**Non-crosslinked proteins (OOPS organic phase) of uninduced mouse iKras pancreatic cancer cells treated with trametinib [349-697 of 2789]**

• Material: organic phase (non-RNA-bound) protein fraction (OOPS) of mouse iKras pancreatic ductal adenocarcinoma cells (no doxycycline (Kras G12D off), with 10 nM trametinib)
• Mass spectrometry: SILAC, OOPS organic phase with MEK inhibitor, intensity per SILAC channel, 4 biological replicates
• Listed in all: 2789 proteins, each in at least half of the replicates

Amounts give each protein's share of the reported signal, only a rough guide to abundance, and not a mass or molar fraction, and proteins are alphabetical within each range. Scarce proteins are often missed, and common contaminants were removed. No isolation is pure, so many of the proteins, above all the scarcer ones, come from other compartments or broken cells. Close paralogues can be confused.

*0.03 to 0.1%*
• Acaa1a/Acaa1b (3-ketoacyl-CoA thiolase A, peroxisomal): known location: peroxisome
• Acadm (Medium-chain specific acyl-CoA dehydrogenase, mitochondrial): known location: mitochondrion
• Acat2 (Acetyl-CoA acetyltransferase, cytosolic): known location: cytoplasm and cytosol
• Acot7 (Cytosolic acyl coenzyme A thioester hydrolase): known location: cytoplasm and cytosol
• Actr1a (Alpha-centractin): known location: cytoplasm and cytoskeleton
• Actr2 (Actin-related protein 2): known location: cytoplasm and cytoskeleton
• Adss2 (Adenylosuccinate synthetase isozyme 2): known location: cytoplasm and mitochondrion
• Akr1b8 (Aldose reductase-related protein 2): known location: cytoplasm
• Alyref/Alyref2 (THO complex subunit 4): known location: nucleus and cytoplasm
• Anxa11 (Annexin A11): known location: cytoplasm and melanosome
• Anxa7 (Annexin A7)
• Ap2a2 (AP-2 complex subunit alpha-2): known location: cell membrane and membrane
• Ap2b1 (AP-2 complex subunit beta): known location: cell membrane and membrane
• Aprt (Adenine phosphoribosyltransferase): known location: cytoplasm
• Arpc2 (Actin-related protein 2/3 complex subunit 2): known location: cytoplasm and cytoskeleton
• Atp5mf (ATP synthase F(0) complex subunit f, mitochondrial): known location: mitochondrion
• Avil (Advillin): known location: cytoplasm and cytoskeleton
• Basp1 (Brain acid soluble protein 1): known location: cell membrane and cell projection
• Capn2 (Calpain-2 catalytic subunit): known location: cytoplasm and cell membrane
• Cat (Catalase): known location: peroxisome
• Cbx3 (Chromobox protein homolog 3): known location: nucleus
• Ckb (Creatine kinase B-type): known location: cytoplasm and cytosol
• Cnn2 (Calponin-2)
• Cnn3 (Calponin-3)
• Copb1 (Coatomer subunit beta): known location: cytoplasm and Golgi
• Copg1 (Coatomer subunit gamma-1): known location: cytoplasm and cytosol
• Cox4i1 (Cytochrome c oxidase subunit 4 isoform 1, mitochondrial): known location: mitochondrion
• Csrp1 (Cysteine and glycine-rich protein 1): known location: nucleus
• Ctps1 (CTP synthase 1): known location: cytoplasm and cytosol
• Ctsd (Cathepsin D): known location: lysosome and melanosome
• Ddb1 (DNA damage-binding protein 1): known location: cytoplasm and nucleus
• Dpp3 (Dipeptidyl peptidase 3): known location: cytoplasm and cytosol
• Dynll2 (Dynein light chain 2, cytoplasmic): known location: cytoplasm and cytoskeleton
• Echs1 (Enoyl-CoA hydratase, mitochondrial): known location: mitochondrion
• Eftud2 (116 kDa U5 small nuclear ribonucleoprotein component): known location: nucleus
• Ehd1 (EH domain-containing protein 1): known location: recycling endosome membrane and early endosome membrane
• Eif1 (Eukaryotic translation initiation factor 1): known location: cytoplasm
• Eif3l (Eukaryotic translation initiation factor 3 subunit L): known location: cytoplasm
• Eif6 (Eukaryotic translation initiation factor 6): known location: cytoplasm and nucleus
• Etfa (Electron transfer flavoprotein subunit alpha, mitochondrial): known location: mitochondrion
• Farsb (Phenylalanine--tRNA ligase beta subunit): known location: cytoplasm
• Fbl (rRNA 2'-O-methyltransferase fibrillarin): known location: nucleus and nucleolus
• Fscn1 (Fascin): known location: cytoplasm and cytosol
• Fus (RNA-binding protein FUS): known location: nucleus
• Gmps (GMP synthase [glutamine-hydrolyzing]): known location: cytoplasm and cytosol
• Gnb2 (Guanine nucleotide-binding protein G(I)/G(S)/G(T) subunit beta-2): known location: cytoplasm and perinuclear region
• Gsr (Glutathione reductase, mitochondrial): known location: mitochondrion and cytoplasm
• Gss (Glutathione synthetase)
• H2ax (Histone H2AX): known location: nucleus and chromosome
• Hdlbp (Vigilin): known location: cytoplasm and nucleus
• Hnrnpdl (Heterogeneous nuclear ribonucleoprotein D-like): known location: nucleus and cytoplasm
• Hsd17b4 (Peroxisomal multifunctional enzyme type 2): known location: peroxisome
• Hspa1a/Hspa1b (Heat shock 70 kDa protein 1A): known location: cytoplasm and nucleus
• Hsph1 (Heat shock protein 105 kDa): known location: cytoplasm and nucleus
• Iars1 (Isoleucine--tRNA ligase, cytoplasmic): known location: cytoplasm and cytosol
• Jup (Junction plakoglobin): known location: cell junction and adherens junction
• Kif5b (Kinesin-1 heavy chain): known location: cytoplasm and cytoskeleton
• Lap3 (Cytosol aminopeptidase): known location: cytoplasm
• Macroh2a1 (Core histone macro-H2A.1): known location: nucleus and chromosome
• Matr3 (Matrin-3): known location: nucleus
• Mcm7 (DNA replication licensing factor MCM7): known location: nucleus and chromosome
• Me2 (NAD-dependent malic enzyme, mitochondrial): known location: mitochondrion
• Mtpn (Myotrophin): known location: cytoplasm and nucleus
• Ndufa4 (Cytochrome c oxidase subunit NDUFA4): known location: mitochondrion
• Niban2 (Protein Niban 2): known location: cytoplasm and cytosol
• Nme1 (Nucleoside diphosphate kinase A): known location: cytoplasm and nucleus
• Npc2 (NPC intracellular cholesterol transporter 2): known location: secreted and endoplasmic reticulum
• Npepps (Puromycin-sensitive aminopeptidase): known location: cytoplasm and cytosol
• Oat (Ornithine aminotransferase, mitochondrial): known location: mitochondrion
• Otub1 (Ubiquitin thioesterase OTUB1): known location: cytoplasm
• Park7 (Parkinson disease protein 7 homolog): known location: cell membrane and cytoplasm
• Pdcd6ip (Programmed cell death 6-interacting protein): known location: cytoplasm and cytosol
• Pdlim5 (PDZ and LIM domain protein 5): known location: postsynaptic density and presynapse
• Pfas (Phosphoribosylformylglycinamidine synthase): known location: cytoplasm
• Plin3 (Perilipin-3): known location: lipid droplet and endosome membrane
• Ppp2ca (Serine/threonine-protein phosphatase 2A catalytic subunit alpha isoform): known location: cytoplasm and nucleus
• Psat1 (Phosphoserine aminotransferase)
• Psma1 (Proteasome subunit alpha type-1): known location: cytoplasm and nucleus
• Psma5 (Proteasome subunit alpha type-5): known location: cytoplasm and nucleus
• Psmc4 (26S proteasome regulatory subunit 6B): known location: cytoplasm and nucleus
• Psmd1 (26S proteasome non-ATPase regulatory subunit 1)
• Psmd12 (26S proteasome non-ATPase regulatory subunit 12)
• Rab11b/Rab11a (Ras-related protein Rab-11B): known location: recycling endosome membrane and cytoplasmic vesicle
• Rab2a (Ras-related protein Rab-2A): known location: endoplasmic reticulum and melanosome
• Rac1 (Ras-related C3 botulinum toxin substrate 1): known location: cell membrane and melanosome
• Ranbp1 (Ran-specific GTPase-activating protein)
• Rcc2 (Protein RCC2): known location: nucleus and nucleolus
• Rpl15 (Large ribosomal subunit protein eL15): known location: cytoplasm
• Rpl17 (Large ribosomal subunit protein uL22): known location: cytoplasm
• Rpl19 (Large ribosomal subunit protein eL19): known location: cytoplasm
• Rpl22 (Large ribosomal subunit protein eL22): known location: cytoplasm
• Rpl26 (Large ribosomal subunit protein uL24): known location: cytoplasm
• Rpl36 (Large ribosomal subunit protein eL36): known location: cytoplasm and cytosol
• Rpl38 (Large ribosomal subunit protein eL38): known location: cytoplasm
• Rpl9 (Large ribosomal subunit protein uL6): known location: cytoplasm
• Rps14 (Small ribosomal subunit protein uS11): known location: cytoplasm and nucleus
• Rps2 (Small ribosomal subunit protein uS5): known location: cytoplasm and nucleus
• Rps23 (Small ribosomal subunit protein uS12): known location: cytoplasm and cytosol
• Rtn4 (Reticulon-4): known location: endoplasmic reticulum and cell membrane
• RTRAF (RNA transcription, translation and transport factor protein): known location: nucleus and cytoplasm
• S100a10 (Protein S100-A10)
• Sdha (Succinate dehydrogenase [ubiquinone] flavoprotein subunit, mitochondrial): known location: mitochondrion
• Sec31a (Protein transport protein Sec31A): known location: cytoplasm and cytoplasmic vesicle
• Septin7 (Septin-7): known location: cytoplasm and chromosome
• Serpinb6b (NK13)
• Snu13 (NHP2-like protein 1): known location: nucleus and nucleolus
• Srsf1 (Serine/arginine-rich splicing factor 1): known location: cytoplasm and nucleus
• Ssb (Lupus La protein homolog): known location: nucleus
• Stmn1 (Stathmin): known location: cytoplasm and cytoskeleton
• Syncrip (Heterogeneous nuclear ribonucleoprotein Q): known location: nucleus and nucleoplasm
• Tardbp (TAR DNA-binding protein 43): known location: nucleus and cytoplasm
• Tjp2 (Tight junction protein 2): known location: cell junction and adherens junction
• Tmpo (Lamina-associated polypeptide 2, isoforms alpha/zeta): known location: nucleus and chromosome
• Tpd52 (Tumor protein D52)
• Trim28 (Transcription intermediary factor 1-beta): known location: nucleus
• Ttll12 (Tubulin--tyrosine ligase-like protein 12): known location: cytoplasm and midbody
• Twf1 (Twinfilin-1): known location: cytoplasm and cytoskeleton
• Txndc17 (Thioredoxin domain-containing protein 17): known location: cytoplasm
• Txnl1 (Thioredoxin-like protein 1): known location: cytoplasm and nucleus
• Ube2d3/Ube2d2 (Ubiquitin-conjugating enzyme E2 D3): known location: cell membrane and endosome membrane
• Ube2l3 (Ubiquitin-conjugating enzyme E2 L3): known location: nucleus and cytoplasm
• Uqcrc1 (Cytochrome b-c1 complex subunit 1, mitochondrial): known location: mitochondrion
• Usp5 (Ubiquitin carboxyl-terminal hydrolase 5): known location: cytoplasm and stress granule
• Vat1 (Synaptic vesicle membrane protein VAT-1 homolog): known location: cytoplasm and mitochondrion
• Vps35 (Vacuolar protein sorting-associated protein 35): known location: cytoplasm and membrane
• Wars1 (Tryptophan--tRNA ligase, cytoplasmic): known location: cytoplasm
• Xpnpep1 (Xaa-Pro aminopeptidase 1): known location: cytoplasm and cytosol
• Ywhag (14-3-3 protein gamma): known location: cytoplasm and cytosol
• Ywhah (14-3-3 protein eta): known location: cytoplasm

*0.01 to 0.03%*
• Abce1 (ATP-binding cassette sub-family E member 1): known location: cytoplasm and mitochondrion
• Abracl (Costars family protein ABRACL)
• Acaa2 (3-ketoacyl-CoA thiolase, mitochondrial): known location: mitochondrion
• Acat1 (Acetyl-CoA acetyltransferase, mitochondrial): known location: mitochondrion
• Aco1 (Cytoplasmic aconitate hydratase): known location: cytoplasm and cytosol
• Actr1b (Beta-centractin): known location: cytoplasm and cytoskeleton
• Adh5 (Alcohol dehydrogenase class-3): known location: cytoplasm
• Adk (Adenosine kinase): known location: nucleus and cytoplasm
• Adsl (Adenylosuccinate lyase)
• Afg2a (ATPase family gene 2 protein homolog A): known location: cytoplasm and mitochondrion
• Agps (Alkyldihydroxyacetonephosphate synthase, peroxisomal): known location: peroxisome
• Ahsa1 (Activator of 90 kDa heat shock protein ATPase homolog 1): known location: cytoplasm and cytosol
• Aifm1 (Apoptosis-inducing factor 1, mitochondrial): known location: mitochondrion and cytoplasm
• Aimp1 (Aminoacyl tRNA synthase complex-interacting multifunctional protein 1): known location: nucleus and cytoplasm
• Aldh18a1 (Delta-1-pyrroline-5-carboxylate synthase): known location: mitochondrion
• Anxa13 (Annexin A13): known location: apical cell membrane and cell membrane
• Arcn1 (Coatomer subunit delta): known location: cytoplasm and Golgi
• Arf1 (ADP-ribosylation factor 1): known location: Golgi and synapse
• Arpc3 (Actin-related protein 2/3 complex subunit 3): known location: cytoplasm and cytoskeleton
• Arpc5 (Actin-related protein 2/3 complex subunit 5): known location: cytoplasm and cytoskeleton
• Asns (Asparagine synthetase [glutamine-hydrolyzing])
• Atp5f1c (ATP synthase F(1) complex subunit gamma, mitochondrial): known location: mitochondrion
• Atp5f1d (ATP synthase F(1) complex subunit delta, mitochondrial): known location: mitochondrion
• Atp5pf (ATP synthase peripheral stalk subunit F6, mitochondrial): known location: mitochondrion
• Atp6v1b2 (V-type proton ATPase subunit B, brain isoform): known location: apical cell membrane and melanosome
• Atp6v1e1 (V-type proton ATPase subunit E 1): known location: apical cell membrane and cytoplasmic vesicle
• Banf1 (Barrier-to-autointegration factor): known location: nucleus and chromosome
• Blvra (Biliverdin reductase A): known location: cytoplasm and cytosol
• Bzw1 (eIF5-mimic protein 2)
• Cacybp (Calcyclin-binding protein): known location: nucleus and cytoplasm
• Capns1 (Calpain small subunit 1): known location: cytoplasm and cell membrane
• Caprin1 (Caprin-1): known location: cytoplasm and cytoplasmic ribonucleoprotein granule
• Capza1 (F-actin-capping protein subunit alpha-1): known location: cytoplasm and cytoskeleton
• Cdc42 (Cell division control protein 42 homolog): known location: cell membrane and midbody
• Cdk1 (Cyclin-dependent kinase 1): known location: nucleus and cytoplasm
• Ckap4 (Cytoskeleton-associated protein 4): known location: endoplasmic reticulum and cell membrane
• Cmpk1 (UMP-CMP kinase): known location: nucleus and cytoplasm
• Cnbp (CCHC-type zinc finger nucleic acid binding protein): known location: nucleus and cytoplasm
• Cndp2 (Cytosolic non-specific dipeptidase): known location: cytoplasm
• Copb2 (Coatomer subunit beta'): known location: cytoplasm and cytosol
• Coro1b (Coronin-1B): known location: cytoplasm and cytoskeleton
• Coro1c (Coronin-1C): known location: cell membrane and cell projection
• Crip2 (Cysteine-rich protein 2)
• Crk (Adapter molecule crk): known location: cytoplasm and cell membrane
• Cse1l (Exportin-2): known location: cytoplasm and nucleus
• Ctsa (Lysosomal protective protein): known location: lysosome
• Ctsb (Cathepsin B): known location: lysosome and melanosome
• Cyb5a (Cytochrome b5): known location: endoplasmic reticulum and microsome membrane
• Cyc1 (Cytochrome c1, heme protein, mitochondrial): known location: mitochondrion
• Cyp51a1 (Lanosterol 14-alpha demethylase): known location: endoplasmic reticulum and microsome membrane
• Dars1 (Aspartate--tRNA ligase, cytoplasmic): known location: cytoplasm
• Dctn1 (Dynactin subunit 1): known location: cytoplasm and cytoskeleton
• Dctn2 (Dynactin subunit 2): known location: cytoplasm and cytoskeleton
• Ddx1 (ATP-dependent RNA helicase DDX1): known location: nucleus and cytoplasm
• Dhx15 (ATP-dependent RNA helicase DHX15): known location: nucleus and nucleolus
• Dld (Dihydrolipoyl dehydrogenase, mitochondrial): known location: mitochondrion and nucleus
• Dlst (Dihydrolipoyllysine-residue succinyltransferase component of 2-oxoglutarate dehydrogenase complex, mitochondrial): known location: mitochondrion and nucleus
• Drosha (Ribonuclease 3): known location: nucleus and nucleolus
• Eci1 (Enoyl-CoA delta isomerase 1, mitochondrial): known location: mitochondrion
• Ehd4 (EH domain-containing protein 4): known location: early endosome membrane and recycling endosome membrane
• Eif2a (Eukaryotic translation initiation factor 2A)
• Eif2s1 (Eukaryotic translation initiation factor 2 subunit 1): known location: cytoplasm and stress granule
• Eif2s2 (Eukaryotic translation initiation factor 2 subunit 2): known location: cytoplasm and cytosol
• Eif3c (Eukaryotic translation initiation factor 3 subunit C): known location: cytoplasm
• Eif3d (Eukaryotic translation initiation factor 3 subunit D): known location: cytoplasm
• Eif3e (Eukaryotic translation initiation factor 3 subunit E): known location: cytoplasm and nucleus
• Eif3f (Eukaryotic translation initiation factor 3 subunit F): known location: cytoplasm
• Eif3g (Eukaryotic translation initiation factor 3 subunit G): known location: cytoplasm and nucleus
• Eif4b (Eukaryotic translation initiation factor 4B)
• Eif4h (Eukaryotic translation initiation factor 4H): known location: cytoplasm and perinuclear region
• Eno3 (Beta-enolase): known location: cytoplasm
• Eps8l2 (Epidermal growth factor receptor kinase substrate 8-like protein 2): known location: cytoplasm and cell projection
• Esyt1 (Extended synaptotagmin-1): known location: endoplasmic reticulum and cell membrane
• Etf1 (Eukaryotic peptide chain release factor subunit 1): known location: cytoplasm
• Etfb (Electron transfer flavoprotein subunit beta): known location: mitochondrion
• Far1 (Fatty acyl-CoA reductase 1): known location: peroxisome
• Fkbp4 (Peptidyl-prolyl cis-trans isomerase FKBP4): known location: cytoplasm and cytosol
• Flii (Protein flightless-1 homolog): known location: nucleus and cytoplasm
• G6pdx (Glucose-6-phosphate 1-dehydrogenase X): known location: cytoplasm and cytosol
• Gart (Trifunctional purine biosynthetic protein adenosine-3)
• Gcn1 (Stalled ribosome sensor GCN1): known location: cytoplasm
• Gdi1 (Rab GDP dissociation inhibitor alpha): known location: cytoplasm and Golgi
• Gnai2 (Guanine nucleotide-binding protein G(i) subunit alpha-2): known location: cytoplasm and cytoskeleton
• Gnas (Guanine nucleotide-binding protein G(s) subunit alpha isoforms short): known location: cell membrane
• Gnb1 (Guanine nucleotide-binding protein G(I)/G(S)/G(T) subunit beta-1)
• Grpel1 (GrpE protein homolog 1, mitochondrial): known location: mitochondrion
• Gsta4 (Glutathione S-transferase A4): known location: cytoplasm
• Gstm1 (Glutathione S-transferase Mu 1): known location: cytoplasm
• H1-1 (Histone H1.1): known location: nucleus and chromosome
• Hadh (Hydroxyacyl-coenzyme A dehydrogenase, mitochondrial): known location: mitochondrion and nucleus
• Hadhb (Trifunctional enzyme subunit beta, mitochondrial): known location: mitochondrion and endoplasmic reticulum
• Hars1 (Histidine--tRNA ligase, cytoplasmic): known location: cytoplasm
• Hdgf (Hepatoma-derived growth factor): known location: nucleus and cytoplasm
• Hmgb1 (High mobility group protein B1): known location: nucleus and cytoplasm
• Hmgb2 (High mobility group protein B2): known location: nucleus and chromosome
• Hnrnpc (Heterogeneous nuclear ribonucleoproteins C1/C2): known location: nucleus
• Hnrnph1 (Heterogeneous nuclear ribonucleoprotein H): known location: nucleus and nucleoplasm
• Hook3 (Protein Hook homolog 3): known location: cytoplasm and cytoskeleton
• Hsd17b10 (3-hydroxyacyl-CoA dehydrogenase type-2): known location: mitochondrion
• Hsd17b12 (Very-long-chain 3-oxoacyl-CoA reductase): known location: endoplasmic reticulum
• Hspa4l (Heat shock 70 kDa protein 4L): known location: cytoplasm and nucleus
• Ide (Insulin-degrading enzyme): known location: cytoplasm and cytosol
• Idh3a (Isocitrate dehydrogenase [NAD] subunit alpha, mitochondrial): known location: mitochondrion
• Immt (MICOS complex subunit Mic60): known location: mitochondrion
• Impa1 (Inositol monophosphatase 1): known location: cytoplasm
• Ipo5 (Importin-5): known location: cytoplasm and nucleus
• Jpt1 (Jupiter microtubule associated homolog 1): known location: nucleus and cytoplasm
• Kars1 (Lysine--tRNA ligase): known location: cytoplasm and cytosol
• Lad1 (Ladinin-1): known location: secreted and extracellular space
• Lima1 (LIM domain and actin-binding protein 1): known location: cytoplasm and cell junction
• Lmnb1 (Lamin-B1): known location: nucleus
• Lxn (Latexin): known location: cytoplasm
• Mapk3 (Mitogen-activated protein kinase 3): known location: cytoplasm and nucleus
• Mars1 (Methionine--tRNA ligase, cytoplasmic): known location: cytoplasm and cytosol
• Mat2a (S-adenosylmethionine synthase isoform type-2)
• Mcm2 (DNA replication licensing factor MCM2): known location: nucleus and chromosome
• Mcm3 (DNA replication licensing factor MCM3): known location: nucleus and chromosome
• Mcu (Calcium uniporter protein, mitochondrial): known location: mitochondrion
• Mpp1 (55 kDa erythrocyte membrane protein): known location: cell membrane and cell projection
• Mtarc2 (Mitochondrial amidoxime reducing component 2): known location: mitochondrion and peroxisome
• Mtch2 (Mitochondrial carrier homolog 2): known location: mitochondrion
• Mtco2 (Cytochrome c oxidase subunit 2): known location: mitochondrion
• Mthfd1l (Monofunctional C1-tetrahydrofolate synthase, mitochondrial): known location: mitochondrion
• Myg1 (MYG1 exonuclease): known location: nucleus and nucleoplasm
• Myo18a (Unconventional myosin-XVIIIa): known location: Golgi and cytoplasm
• Myo6 (Unconventional myosin-VI): known location: Golgi and nucleus
• Naa15 (N-alpha-acetyltransferase 15, NatA auxiliary subunit): known location: cytoplasm and nucleus
• Nap1l1 (Nucleosome assembly protein 1-like 1): known location: nucleus and cytoplasm
• Ndufa10 (NADH dehydrogenase [ubiquinone] 1 alpha subcomplex subunit 10, mitochondrial): known location: mitochondrion
• Ndufs1 (NADH-ubiquinone oxidoreductase 75 kDa subunit, mitochondrial): known location: mitochondrion
• Nono (Non-POU domain-containing octamer-binding protein): known location: nucleus and nucleolus
• Nop56 (Nucleolar protein 56): known location: nucleus and nucleolus
• Nsfl1c (NSFL1 cofactor p47): known location: nucleus and Golgi
• Nt5c (5'(3')-deoxyribonucleotidase, cytosolic type): known location: cytoplasm
• Nucb1 (Nucleobindin-1): known location: Golgi and cytoplasm
• Numa1 (Nuclear mitotic apparatus protein 1): known location: nucleus and nucleoplasm
• Ola1 (Obg-like ATPase 1): known location: cytoplasm and nucleus
• Pafah1b2 (Platelet-activating factor acetylhydrolase IB subunit alpha2): known location: cytoplasm
• Pdcd5 (Programmed cell death protein 5)
• Pdha1 (Pyruvate dehydrogenase E1 component subunit alpha, somatic form, mitochondrial): known location: mitochondrion
• Pdhb (Pyruvate dehydrogenase E1 component subunit beta, mitochondrial): known location: mitochondrion
• Pdia4 (Protein disulfide-isomerase A4): known location: endoplasmic reticulum and melanosome
• Pdlim7 (PDZ and LIM domain protein 7): known location: cytoplasm and cytoskeleton
• Pea15 (Astrocytic phosphoprotein PEA-15): known location: cytoplasm
• Pepd (Xaa-Pro dipeptidase)
• Pfdn2 (Prefoldin subunit 2): known location: nucleus and cytoplasm
• Pfkl (ATP-dependent 6-phosphofructokinase, liver type): known location: cytoplasm
• Pitrm1 (Presequence protease, mitochondrial): known location: mitochondrion
• Ppib (Peptidyl-prolyl cis-trans isomerase B): known location: endoplasmic reticulum and melanosome
• Ppid (Peptidyl-prolyl cis-trans isomerase D): known location: cytoplasm and nucleus
• Ppp1r14b (Protein phosphatase 1 regulatory subunit 14B): known location: cytoplasm
• Prdx3 (Thioredoxin-dependent peroxide reductase, mitochondrial): known location: mitochondrion and cytoplasm
• Prkcsh (Glucosidase 2 subunit beta): known location: endoplasmic reticulum
• Prmt1 (Protein arginine N-methyltransferase 1): known location: nucleus and nucleoplasm
• Prpf8 (Pre-mRNA-processing-splicing factor 8): known location: nucleus
• Psap (Prosaposin): known location: secreted and lysosome
• Psma4 (Proteasome subunit alpha type-4): known location: cytoplasm and nucleus
• Psma6 (Proteasome subunit alpha type-6): known location: cytoplasm and nucleus
• Psmb1 (Proteasome subunit beta type-1): known location: cytoplasm and nucleus
• Psmb3 (Proteasome subunit beta type-3): known location: cytoplasm and nucleus
• Psmb6 (Proteasome subunit beta type-6): known location: cytoplasm and nucleus
• Psmc1 (26S proteasome regulatory subunit 4): known location: cytoplasm and nucleus
• Psmd6 (26S proteasome non-ATPase regulatory subunit 6)
• Psmd7 (26S proteasome non-ATPase regulatory subunit 7)
• Ptges3 (Prostaglandin E synthase 3): known location: cytoplasm
• Pycr2 (Pyrroline-5-carboxylate reductase 2): known location: cytoplasm and mitochondrion
• Qars1 (Glutamine--tRNA ligase): known location: cytoplasm and cytosol
• Rab10 (Ras-related protein Rab-10): known location: cytoplasmic vesicle membrane and Golgi
• Rab14 (Ras-related protein Rab-14): known location: recycling endosome and early endosome membrane
• Rab6a/Rab6b (Ras-related protein Rab-6A): known location: Golgi and cytoplasmic vesicle
• Rangap1 (Ran GTPase-activating protein 1): known location: cytoplasm and nucleus
• Rbbp4 (Histone-binding protein RBBP4): known location: nucleus and chromosome
• Rbmxl1 (RNA binding motif protein, X-linked-like-1): known location: nucleus
• Rpl10/Rpl10l (Large ribosomal subunit protein uL16): known location: cytoplasm
• Rpl21 (Large ribosomal subunit protein eL21): known location: cytoplasm and cytosol
• Rpl3 (Large ribosomal subunit protein uL3): known location: nucleus and nucleolus
• Rpl32 (Large ribosomal subunit protein eL32): known location: cytoplasm
• Rpn2 (Dolichyl-diphosphooligosaccharide--protein glycosyltransferase subunit 2): known location: endoplasmic reticulum
• Rps21 (Small ribosomal subunit protein eS21): known location: cytoplasm and cytosol
• Rps24 (Small ribosomal subunit protein eS24): known location: cytoplasm and nucleus
• Rtcb (RNA-splicing ligase RtcB homolog): known location: nucleus and cytoplasm
• Ruvbl1 (RuvB-like 1): known location: nucleus and nucleoplasm
• S100a13 (Protein S100-A13): known location: cytoplasm and secreted
• Sec23b (Protein transport protein Sec23B): known location: cytoplasmic vesicle and copii-coated vesicle membrane
• Septin11 (Septin-11): known location: cytoplasm and cytoskeleton
• Septin9 (Septin-9): known location: cytoplasm and cytoskeleton
• Serbp1 (SERPINE1 mRNA-binding protein 1): known location: cytoplasm and nucleus
• Sf3b1 (Splicing factor 3B subunit 1): known location: nucleus
• Sf3b3 (Splicing factor 3B subunit 3): known location: nucleus
• Sh3glb1 (Endophilin-B1): known location: cytoplasm and Golgi
• Slc25a10 (Mitochondrial dicarboxylate carrier): known location: mitochondrion
• Slc25a12 (Electrogenic aspartate/glutamate antiporter SLC25A12, mitochondrial): known location: mitochondrion
• Slc25a24 (Mitochondrial adenyl nucleotide antiporter SLC25A24): known location: mitochondrion
• Snrpd1 (Small nuclear ribonucleoprotein Sm D1): known location: cytoplasm and cytosol
• Snrpd3 (Small nuclear ribonucleoprotein Sm D3): known location: cytoplasm and cytosol
• Sorbs2 (Sorbin and SH3 domain-containing protein 2): known location: cytoplasm and perinuclear region
• Spr (Sepiapterin reductase): known location: cytoplasm
• Sqor (Sulfide:quinone oxidoreductase, mitochondrial): known location: mitochondrion
• Sri (Sorcin): known location: cytoplasm and sarcoplasmic reticulum membrane
• Suclg1 (Succinate--CoA ligase [ADP/GDP-forming] subunit alpha, mitochondrial): known location: mitochondrion
• Suclg2 (Succinate--CoA ligase [GDP-forming] subunit beta, mitochondrial): known location: mitochondrion
• Timm13 (Mitochondrial import inner membrane translocase subunit Tim13): known location: mitochondrion
• Tnks1bp1 (182 kDa tankyrase-1-binding protein): known location: nucleus and cytoplasm
• Tnpo1 (Transportin-1): known location: cytoplasm and nucleus
• Tpp2 (Tripeptidyl-peptidase 2): known location: cytoplasm and nucleus
• Trip11 (Thyroid hormone receptor interactor 11)
• Trnt1 (CCA tRNA nucleotidyltransferase 1, mitochondrial): known location: mitochondrion and cytoplasm
• Tubb2b (Tubulin beta-2B chain): known location: cytoplasm and cytoskeleton
• Txnrd1 (Thioredoxin reductase 1, cytoplasmic): known location: cytoplasm
• U2af1 (Splicing factor U2AF 35 kDa subunit): known location: nucleus
• U2af2 (Splicing factor U2AF 65 kDa subunit): known location: nucleus
• Ubap2l (Ubiquitin-associated protein 2-like): known location: nucleus and chromosome
• Uggt1 (UDP-glucose:glycoprotein glucosyltransferase 1): known location: endoplasmic reticulum
• Uqcrc2 (Cytochrome b-c1 complex subunit 2, mitochondrial): known location: mitochondrion
• Vapa (Vesicle-associated membrane protein-associated protein A): known location: endoplasmic reticulum and cell membrane
• Vapb (Vesicle-associated membrane protein-associated protein B): known location: endoplasmic reticulum
• Vdac3 (Non-selective voltage-gated ion channel VDAC3): known location: mitochondrion and membrane
• Vil1 (Villin-1): known location: cytoplasm and cytoskeleton
• Xpo1 (Exportin-1): known location: cytoplasm and nucleus
• Ywhab (14-3-3 protein beta/alpha): known location: cytoplasm and melanosome